Title: LYR motif-containing protein 2 (Lyrm2) in Mus musculus [Q8R033]

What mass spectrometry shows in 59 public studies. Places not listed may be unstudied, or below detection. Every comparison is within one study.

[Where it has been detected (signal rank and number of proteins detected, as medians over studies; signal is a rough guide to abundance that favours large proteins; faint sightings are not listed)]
kidney tubules [rank 2100 of 6100 (2 studies, 2000 to 2200)]
glomerulus [rank 2800 of 7400 (2 studies, 2500 to 3000)]
cardiomyocytes [rank 2500 of 5800 (2 studies, 2300 to 2700)]
spinal cord stem cell cultures [rank 3200 of 7700 (1 study)]
left ventricle [rank 2700 of 4800 (3 studies, 2600 to 3100)]
kidney [rank 3200 of 6700 (8 studies, middle half 2900 to 3900)]
astrocytes [rank 3100 of 6200 (1 study)]
liver [rank 3500 of 6800 (6 studies, 590 to 7000)]
right ventricle [rank 2900 of 4800 (2 studies, 2700 to 3200)]
hepatocytes [rank 3600 of 7100 (2 studies, 3000 to 4200)]
heart [rank 3000 of 4900 (9 studies, middle half 2300 to 3200)]
primary myoblasts [rank 3300 of 6000 (1 study)]
B16-F10 cells [rank 3700 of 7400 (1 study)]
brown adipose tissue [rank 3500 of 6100 (3 studies, 3100 to 3600)]
ovary [rank 4200 of 7900 (1 study)]
cortical neurons [rank 3800 of 6500 (4 studies, 3000 to 5300)]
CD8+ T cells [rank 4300 of 7900 (1 study)]
epididymal white adipose tissue [rank 3300 of 4800 (1 study)]
embryonic fibroblasts [rank 4800 of 8800 (1 study)]
testis [rank 4700 of 8400 (1 study)]
somites [rank 4800 of 7800 (1 study)]
RAW264.7 cells [rank 4300 of 6200 (1 study)]
hepatoma cells [rank 5100 of 8600 (1 study)]
posterior presomitic mesoderm [rank 4900 of 7800 (1 study)]
neuroblastoma tumor [rank 5200 of 8200 (2 studies, 4100 to 6400)]
gonadal white adipocytes [rank 5100 of 7600 (1 study)]
anterior presomitic mesoderm [rank 5200 of 7800 (1 study)]
visceral adipose tissue [rank 5600 of 8700 (1 study)]
Hepa 1-6 cells [rank 5300 of 7800 (1 study)]
subcutaneous adipose tissue [rank 5800 of 8700 (1 study)]
brain [rank 7100 of 11000 (1 study)]

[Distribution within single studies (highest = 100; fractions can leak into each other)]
heart 100, kidney 54, liver 27, brain 18, down to subcutaneous white adipose tissue 12

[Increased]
mouse embryonic stem cell-derived gastruloids; 96 h vs 0 h: quantified only in 96 h (n=3)
mouse embryonic stem cell-derived gastruloids; 120 h vs 0 h: quantified only in 120 h (n=3)
ultrapure mitochondria isolated from hearts of 17-week-old mice; Ssbp1 knockout vs control: 2.3-fold (n=5)
heart tissue of mice; heterozygous Chchd10 mutant knock-in vs wild type: 1.7-fold (n=4)
Percoll-purified mitochondria from hearts of mice; Polrmt knockout vs control: 2.4-fold (n=9)
Percoll-purified mitochondria from hearts of mice; Tfam knockout vs control: 2.7-fold (n=2)
Percoll-purified mitochondria from hearts of mice; Mterf4 knockout vs control: 1.7-fold (n=4)
Percoll-purified mitochondria from hearts of mice; Twnk knockout vs control: 3-fold (n=3)
Percoll-purified mitochondria from hearts of mice; Lrpprc knockout vs control at 7 weeks of age: 2.1-fold (n=4)
kidney of C57BL/6J mice; 4 weeks vs 1 week of age: 2.7-fold (n=10)
left ventricle of old male C57BL/6JArc mice; polypharmacy vs control, old males: 1.5-fold (n=7)
liver tissue of adult male C57BL/6N mice on a chow diet; IMT vs vehicle, both on a chow diet: 1.6-fold (n=3)
liver tissue of adult male C57BL/6N mice on a high-fat diet; IMT vs vehicle, both on a high-fat diet: 1.9-fold (n=3)
ultrapure mitochondria isolated from liver of adult male C57BL/6N mice on a chow diet; IMT vs vehicle, both on a chow diet: 1.7-fold (n=3)
ultrapure mitochondria isolated from liver of adult male C57BL/6N mice on a high-fat diet; IMT vs vehicle, both on a high-fat diet: 2.1-fold (n=3)
livers of adult female mice after 24 h fasting; hepatocyte Tsc1 knockout with RagA GTP vs wild type: 1.6-fold (n=4)
liver of mice; liver-specific Lonp1 knockout vs wild type: 2.9-fold (n=3)
subcutaneous white adipose tissue of male C57BL/6J mice; cold (5 °C) vs thermoneutral (30 °C), 3 weeks: 2.9-fold (n=5)

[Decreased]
splenic follicular B cells from mice, sorted and activated in culture with anti-IgM and IL-4 for 24 h; Myc knockout vs control: 1.8-fold (n=3)
primary CD4+ T cells from mice transduced with a Foxk1 vector vs primary CD4+ T cells from mice transduced with an empty vector; FOXK1 overexpression vs empty vector, both activated with CD3/CD28 for 48 h: 1.8-fold (n=4)
right ventricle of mice; Pkp2 conditional knockout vs control: 1.4-fold (n=5)